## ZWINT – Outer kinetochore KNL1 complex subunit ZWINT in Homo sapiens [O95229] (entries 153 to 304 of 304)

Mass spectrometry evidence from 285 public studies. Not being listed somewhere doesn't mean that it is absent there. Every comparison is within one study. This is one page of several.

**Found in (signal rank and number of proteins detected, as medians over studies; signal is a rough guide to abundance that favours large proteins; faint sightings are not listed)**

  cultured cancer cells | #5700 of 8300 (1 study)
  foreskin fibroblasts | #5900 of 9000 (1 study)
  D283 Med cells | #6400 of 9600 (1 study)

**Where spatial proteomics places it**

  cytosol (UniProt gives nucleus and chromosome) | U2OS cells, HEK293 cells
  centrosome (UniProt gives nucleus and chromosome) | HEK293 cells
  cytosol, including cytoskeleton (UniProt gives nucleus and chromosome) | HCC827 cells

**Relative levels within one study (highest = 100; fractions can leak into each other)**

  HCC38 cells 100, T47D cells 96, CAL-51 cells 77, HCC1143 cells 76, down to HCC1419 cells 42
  HEK293T cells 100, Jurkat cells 57, SK-N-AS cells 35, CAL-33 cells 33
  PH5CH hepatocytes 100, HLE cells 84, HLF cells 65, HuH-6 cells 39, down to HepG2 cells 10
  BLM cells 100, LPS141 cells 98, NCI-H2030 cells 89, Jurkat cells 84, down to SK-MEL-2 cells 44
  PH5CH-LTm cells 100, PH5CM-LTb1 cells 85, PH5CH cells 75, HLE cells 63, down to HepG2 cells 8

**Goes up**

  dBET6-resistant vs parental — human A1847 ovarian cancer cells — 2.1× (n=4)
  EBV infection (2 days) vs uninfected — primary B cells isolated from human peripheral blood and cultured — 2.5× (n=3)
  EBV infection (4 days) vs uninfected — primary B cells isolated from human peripheral blood and cultured — 8.8× (n=3)
  EBV infection (7 days) vs uninfected — primary B cells isolated from human peripheral blood and cultured — 13× (n=3)
  EBV infection (14 days) vs uninfected — primary B cells isolated from human peripheral blood and cultured — 13× (n=3)
  EBV infection (28 days) vs uninfected — primary B cells isolated from human peripheral blood and cultured — 10× (n=3)
  AAV5 triple transfection (72 h) vs mock transfection — human FreeStyle 293-F (HEK293) suspension cells — 1.6× (n=3)
  MG132 vs untreated, in wild type — cytosolic fraction of human HEK293 cells — 1.7× (n=3)
  MG132 vs untreated, in Tim8b knockout — cytosolic fraction of human HEK293 cells — 2.4× (n=3)
  MLN4924 (2 µM, 24 h) vs DMSO — human HEK293T cells — 2.1× (n=3)
  chronic heat stress 39 °C for 4 days vs 37 °C, wild type — human HEK293T cells — 1.6× (n=3)
  chronic heat stress 39 °C for 4 days vs 37 °C, Hsp90α knockout — human HEK293T cells — 2× (n=3)
  MG132 vs DMSO in complete medium — human HEK293T cells — 2.7× (n=4)
  MLN4924 vs DMSO in complete medium — human HEK293T cells — 1.5× (n=4)
  MG132 vs DMSO in cysteine-free medium — human HEK293T cells — 3.3× (n=4)
  MLN4924 vs DMSO in cysteine-free medium — human HEK293T cells — 1.7× (n=4)
  6 h (S phase) vs 0 h after release from palbociclib arrest — human hTERT-RPE-1 cells synchronised with palbociclib — 1.9× (n=2)
  10 h (G2) vs 0 h after release from palbociclib arrest — human hTERT-RPE-1 cells synchronised with palbociclib — 2.7× (n=2)
  15 h (M/early G1) vs 0 h after release from palbociclib arrest — human hTERT-RPE-1 cells synchronised with palbociclib — 3.4× (n=2)
  8 uM Bortezomib (4 h) vs untreated, proliferative cells — human IMR90 lung fibroblasts — 1.7× (n=4)
  8 uM Bortezomib (4 h) vs untreated, senescent cells — human IMR90 lung fibroblasts — 1.6× (n=4)
  day 1 vs day 0 of neuronal differentiation — H9 human embryonic stem cells differentiating into induced neurons by NGN2 induction — 1.4× (n=2)
  iPSC 201B7 vs parental dermal fibroblasts — human induced pluripotent stem cells 201B7 vs human dermal fibroblasts HDF1388 in culture — quantified only in iPSC (n=3)
  pitavastatin plus GGPP vs pitavastatin alone, in BRAF-inhibitor resistant cells — human K029A melanoma cells — 2.2× (n=3)
  large cell carcinoma vs adenocarcinoma — early-stage non-small cell lung cancer tumours — 1.4× (n=22)
  large cell neuroendocrine carcinoma vs adenocarcinoma — early-stage non-small cell lung cancer tumours — 1.6× (n=10)
  wheldone (1 µM, 24 h) vs DMSO — human OVCAR3 ovarian cancer cells — 1.5× (n=3)
  temozolomide for 3 days vs untreated — human U251 glioblastoma cells under continuous temozolomide treatment — 2× (n=5)
  temozolomide for 6 days vs untreated — human U251 glioblastoma cells under continuous temozolomide treatment — 2× (n=5)
  CPSF6 knockdown vs non-silencing control, both at 32 °C — human U-2 OS osteosarcoma cells — 1.8× (n=4)
  CPSF6 knockdown vs non-silencing control, both at 39 °C — human U-2 OS osteosarcoma cells — 3.6× (n=4)
  39 °C vs 37 °C in CPSF6 knockdown cells — human U-2 OS osteosarcoma cells — 3.8× (n=4)

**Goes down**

  6 Gy irradiation (48 h) vs untreated, in PBRM1 knockout cells — human 1BR3-hTERT immortalized fibroblasts — 5.1× (n=2)
  vemurafenib (24 h) vs untreated — human A375 melanoma cells — 2.2× (n=3)
  gefitinib (48 h) vs untreated, both with control siRNA — human A431 epidermoid carcinoma cells — 1.5× (n=3)
  bleomycin (60 ug/mL, 72 h) vs DMSO control — human A549 lung adenocarcinoma cells — quantified only in DMSO control (n=5)
  A. baumannii outer membrane vesicles (100 μg/ml, 3 h) vs PBS — human A549 lung epithelial cells — 2.2× (n=5)
  influenza A virus infection (18 h) vs mock — human A549 cells — 2.4× (n=3)
  SARS-CoV-2 infection (24 h) vs mock — human A549-ACE2 cells — 3.3× (n=4)
  SARS-CoV-2 infection (24 h) vs uninfected — human A549-ACE2 cells — 1.5× (n=2)
  1 µM Compound X (18 h) vs DMSO vehicle — primary human intrahepatic cholangiocytes grown in culture — 2× (n=3)
  3 µM Compound X (18 h) vs DMSO vehicle — primary human intrahepatic cholangiocytes grown in culture — 2.7× (n=3)
  cortical organoids (IDMA medium) vs undifferentiated iPSCs — 10-week cortical organoids differentiated from human induced pluripotent stem cells vs human induced pluripotent stem cells (UCLiOO017-A-1 line) — quantified only in iPSC (n=3)
  Torin plus ATR inhibitor vs Torin alone — cultured human cells (FamC set) — 1.4× (n=4)
  Torin plus ATR inhibitor vs Torin alone — cultured human cells (FamB set) — 1.4× (n=4)
  14 days of differentiation (PBS) vs undifferentiated — human neural stem cells differentiated in culture for 14 days vs human neural stem cells in culture — 1.6× (n=3)
  GC7 vs untreated — human DU145 prostate cancer cells — 2.9× (n=3)
  orthochromatic stage vs polychromatophilic stage — FACS-sorted erythroid cells from in vitro differentiation of human CD34+ hematopoietic stem and progenitor cells — 2.5× (n=4)
  5 µM FRB44 vs untreated — patient-derived GNS166 glioma stem cells cultured as adherent neural stem cell cultures — 3× (n=4)
  5 µM FRB56 vs untreated — patient-derived GNS166 glioma stem cells cultured as adherent neural stem cell cultures — 2.5× (n=4)
  chloroquine vs untreated, both DDI2 knockout — human Hap1 cells — 1.3× (n=2)
  gefitinib-resistant HCC827/GR vs parental HCC827 — human HCC827 lung adenocarcinoma cells — quantified only in HCC827 parental (n=3)
  TGFB1 (10 ng/mL, 48 h) vs untreated — human HCCLM3 hepatocellular carcinoma cells — quantified only in untreated (n=3)
  CB039 (24 h) vs DMSO — human HCT-116 colon cancer cells — 1.6× (n=4)
  auxin-induced UPF1 depletion (24 h) vs DMSO — human HCT116 cells with auxin-inducible degron-tagged UPF1 — 1.6× (n=4)
  indisulam (24 h) vs DMSO — human HCT116 cells — 1.7× (n=6)
  BI03058451 (1 µM, 24 h) vs DMSO — human HEK293 cells — 2.4× (n=3)
  cycloheximide (100 µg/ml, 24 h) vs DMSO — human HEK293 cells — 2.3× (n=3)
  CC-885 (1 µM, 24 h) vs DMSO — human HEK293 cells — 2.1× (n=3)
  DMAC1 knockout vs wild type — human HEK293T cells — 1.5× (n=3)
  narciclasine (24 h) vs DMSO — human HMC3 microglial cells — 2× (n=3)
  Torin2 (24 h) vs DMSO — human HMC3 microglial cells — 2.1× (n=3)
  PHD2 and GSTP1 double knockout vs control — human HT29 colorectal cancer cells — 2.6× (n=3)
  replicative senescent vs proliferative — NP-40-soluble fraction of human IMR90 lung fibroblasts — 1.8× (n=4)
  replicative senescent vs proliferative, both ATP-supplemented — NP-40-soluble fraction of human IMR90 lung fibroblasts — 2.9× (n=4)
  replicative senescent vs proliferative — total lysate of human IMR90 lung fibroblasts — 1.9× (n=4)
  Inflachromene (5 days) vs untreated — proliferative early-passage human IMR90 lung fibroblasts — quantified only in untreated (n=3)
  DMAG-17 (3 days) vs untreated — proliferative early-passage human IMR90 lung fibroblasts — 2.5× (n=3)
  replicative senescence vs proliferative cells — human IMR90 lung fibroblasts — 1.9× (n=4)
  induced hepatocytes vs iPSCs, both control — induced hepatocytes differentiated from human iPSCs in culture vs human induced pluripotent stem cells — quantified only in iPSC control (n=5)
  Ngn2-induced neurons (18 days) vs hiPSCs — human hiPSC-derived Ngn2-induced neurons vs human hiPSCs — 24× (n=2)
  day 8 vs day 0 of neuronal differentiation — H9 human embryonic stem cells differentiating into induced neurons by NGN2 induction — 1.8× (n=2)
  day 10 vs day 0 of neuronal differentiation — H9 human embryonic stem cells differentiating into induced neurons by NGN2 induction — 1.8× (n=2)
  day 12 vs day 0 of neuronal differentiation — H9 human embryonic stem cells differentiating into induced neurons by NGN2 induction — 1.8× (n=2)
  day 7 of neuronal induction vs undifferentiated iPSCs — human iPSC-derived cells carrying doxycycline-inducible NGN2, cultured feeder-free — quantified only in iPSC (n=3)
  day 14 of neuronal induction vs undifferentiated iPSCs — human iPSC-derived cells carrying doxycycline-inducible NGN2, cultured feeder-free — quantified only in iPSC (n=3)
  day 60 vs day 5 of maturation, wild type — human iPSC-derived cardiomyocytes — 13× (n=3)
  day 60 vs day 5 of maturation, cTnC D65A mutant — human iPSC-derived cardiomyocytes — 19× (n=3)
  day 17 of differentiation vs day 0 — human induced pluripotent stem cells differentiated into keratinocytes in culture — 2.1× (n=5)
  day 5 vs day 0 of doxycycline-induced NGN3 differentiation — human NGN3-inducible iPSC-derived neurons (NGN3m line) differentiated in culture — quantified only in Day 0 (n=3)
  day 5 vs day 3 of doxycycline-induced NGN3 differentiation — human NGN3-inducible iPSC-derived neurons (NGN3m line) differentiated in culture — quantified only in Day 3 (n=3)
  day 4 of differentiation vs day 0 iPSCs — human Ff-I01 iPSCs differentiated into hepatocyte-like cells in 2D culture — 2.4× (n=2)
  day 7 of differentiation vs day 0 iPSCs — human Ff-I01 iPSCs differentiated into hepatocyte-like cells in 2D culture — 2.5× (n=3)
  day 9 of differentiation vs day 0 iPSCs — human Ff-I01 iPSCs differentiated into hepatocyte-like cells in 2D culture — 2.2× (n=3)
  day 11 of differentiation vs day 0 iPSCs — human Ff-I01 iPSCs differentiated into hepatocyte-like cells in 2D culture — 3.8× (n=3); this study has 3 more such comparisons
  pitavastatin (24 h) vs DMSO, in BRAF-inhibitor resistant cells — human K029A melanoma cells — 2.2× (n=3)
  pitavastatin (24 h) vs DMSO, in LacZ-expressing cells — chronically BRAF-inhibitor adapted human K029A melanoma cells — 1.6× (n=3)
  differentiation day 1 (24 h) vs proliferating myoblasts (day -1) — immortalized human KM155C25 skeletal muscle satellite cells — 3.1× (n=3)
  differentiation day 2 (48 h) vs proliferating myoblasts (day -1) — immortalized human KM155C25 skeletal muscle satellite cells — 3.3× (n=3)
  differentiation day 3 (72 h) vs proliferating myoblasts (day -1) — immortalized human KM155C25 skeletal muscle satellite cells — 2.8× (n=3)
  differentiation day 4 (96 h) vs proliferating myoblasts (day -1) — immortalized human KM155C25 skeletal muscle satellite cells — 2.7× (n=3)
  compound T (48 h) vs DMSO — human LNCaP cells — 9.7× (n=3)
  day 15 of differentiation vs day 0, wild type — human LUHMES cells differentiated towards neurons in culture — quantified only in WT day 0 (n=3)
  tamoxifen-resistant (TAMR) vs parental, both serum-starved and unstimulated — human MCF7 breast cancer cells — 1.9× (n=3)
  long-term estrogen deprivation vs parental regular medium — human MCF7 breast cancer cells — 1.5× (n=3)
  CD44 siRNA knockdown vs control — human MDA-MB-231 breast cancer cells — 1.7× (n=3)
  palbociclib (7 days) vs DMSO, in serum-containing medium — human MDA-MB-231 breast cancer cells — 3.4× (n=2)
  palbociclib (7 days) vs DMSO, serum-free medium for the last 24 h — human MDA-MB-231 breast cancer cells — 3× (n=3)
  wild-type CXCR4 overexpression vs control — human MDA-MB-231 breast cancer cells — 2.2× (n=3)
  JPH203 vs untreated — human MIA PaCa-2 pancreatic cancer cells — 1.6× (n=3)
  palbociclib (24 h) vs DMSO — human MM.1S multiple myeloma cells — 2.8× (n=2)
  YKL-06-102 (24 h) vs DMSO — human MM.1S multiple myeloma cells — 2.4× (n=2)
  dexamethasone vs solvent control — human MM1.S multiple myeloma cells — 1.6× (n=4)
  E14 (1 µM, 18 h) vs DMSO — human MM.1S multiple myeloma cells — 3.6× (n=4)
  ALKAL2 with lorlatinib vs ALKAL2 alone, 24 h — human NB1 neuroblastoma cells — 2.1× (n=2)
  IFN-γ (48 h) vs no IFN-γ, both with negative control siRNA — human NCI-H1944 lung adenocarcinoma cells — 1.8× (n=3)
  IFN-γ (24 h) vs no IFN-γ, both with PTP4A1 siRNA — human NCI-H1944 lung adenocarcinoma cells — 1.3× (n=3)
  IFN-γ (48 h) vs no IFN-γ, both with PTP4A1 siRNA — human NCI-H1944 lung adenocarcinoma cells — 2.3× (n=3)
  DOT1L inhibitor plus EZH2 inhibitor vs DMSO — human OCI-Ly18 diffuse large B cell lymphoma cells — 1.8× (n=4)
  radioresistant OE33R vs parental radiosensitive OE33P — human OE33 oesophageal adenocarcinoma cells — 1.6× (n=4)
  doxycycline-induced CDS2 knockout vs DMSO vehicle — human OMM2.5 uveal melanoma cells expressing Cas9 with a doxycycline-inducible CDS2 sgRNA — 2.8× (n=3)
  RMC-7977 (24 h) vs DMSO — human PANC-1 pancreatic cancer cells — 1.8× (n=3)
  RMC-7977 (168 h) vs DMSO — human PANC-1 pancreatic cancer cells — 2.3× (n=3)
  compound T (48 h) vs DMSO — human PC3 cells — 12× (n=3)
  β-boswellic acid (50 µM, 48 h) vs untreated — human PC-3 prostate cancer cells — 5.7× (n=3)
  differentiated vs undifferentiated, wild type — human SH-SY5Y neuroblastoma cells — 3.3× (n=3)
  FT671 vs DMSO, undifferentiated — human SH-SY5Y neuroblastoma cells — 1.8× (n=3)
  10-fold excess cysteine vs complete medium (24 h) — human SKBR3 cells — 3.5× (n=3)
  CDS2 knockout vs control sgRNA — human SK-MEL-2 melanoma cells — 1.8× (n=4)
  4 days vs 0 min of differentiation — human pluripotent stem cells differentiating into cerebral organoids — 1.4× (n=4)
  8 days vs 0 min of differentiation — human pluripotent stem cells differentiating into cerebral organoids — 1.6× (n=4)
  DOT1L inhibitor plus EZH2 inhibitor vs DMSO — human SU-DHL-6 diffuse large B cell lymphoma cells — 1.6× (n=4)
  hypoxia vs normoxia, both at pH 6.4 — human SW1222 colorectal cancer cells — 3.5× (n=3)
  acidic pH 6.4 vs pH 7.4, both in hypoxia — human SW1222 colorectal cancer cells — 3× (n=3)
  SW620 vs SW480 cells — human SW620 colorectal adenocarcinoma cells vs human SW480 colorectal adenocarcinoma cells — 1.3× (n=3)
  Pladienolide B (1.5 nM, 48 h) vs untreated — human SW620 colorectal adenocarcinoma cells — 1.4× (n=3)
  Semliki Forest virus infection vs mock — human THP-1 cells — 2.9× (n=4)
  2% DMSO vs N2B27 medium without DMSO — human naive pluripotent stem cells differentiated in 2D culture toward trophectoderm — 1.6×
  Nutlin-3a (24 h) vs DMSO, in parental cells — human U2OS osteosarcoma cells — 3.1× (n=10)
  Nutlin-3a (24 h) vs DMSO, in RFX7 knock-out cells — human U2OS osteosarcoma cells — 4.9× (n=10)
  100 mM ethanol for 48 h vs untreated — human VL-17A cells (HepG2 derivative overexpressing alcohol dehydrogenase and CYP2E1) — 4.3× (n=5)

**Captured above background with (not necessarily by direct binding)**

  RAF1 catalytic domain-TurboID vs GFP-TurboID, both in full medium — streptavidin pull-downs of biotinylated proteins from human cells with doxycycline-inducible TurboID fusions — 2.1× (n=3)
  GFP-TRIB3 N-terminal deletion pull-down vs GFP alone — anti-GFP pull-downs from human HEK293T cells transiently expressing GFP-fusion proteins — 9.7× (n=3)
  BioID-Myc-EYA4 pull-down vs BioID-Myc alone — streptavidin pull-downs of biotinylated proteins from human HEK293T cells expressing BioID-Myc constructs — 15× (n=4)

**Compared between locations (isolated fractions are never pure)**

  cancer-associated fibroblasts vs cancer cell lines — Homo sapiens — 4× lower (n=3)
  HepG2 cells vs PH5CH hepatocytes — Homo sapiens — 9.6× lower (n=3)
  HT-29 cells vs iPSCs — Homo sapiens — 1.3× higher (n=3)
  nucleus vs cytosol — human neural stem cells — 1.9× lower (n=4)

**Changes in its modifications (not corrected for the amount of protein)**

  K141 ubiquitination (GlyGly-Lys) (O95229): SARS-CoV-2 infection (24 h) vs mock — human A549-ACE2 cells — 2× lower (n=4)
  K196 ubiquitination (GlyGly-Lys) (O95229): SARS-CoV-2 infection (24 h) vs mock — human A549-ACE2 cells — 2.5× lower (n=4)
  K93 ubiquitination (GlyGly-Lys) (O95229): SARS-CoV-2 infection (24 h) vs mock — human A549-ACE2 cells — 1.9× lower (n=4)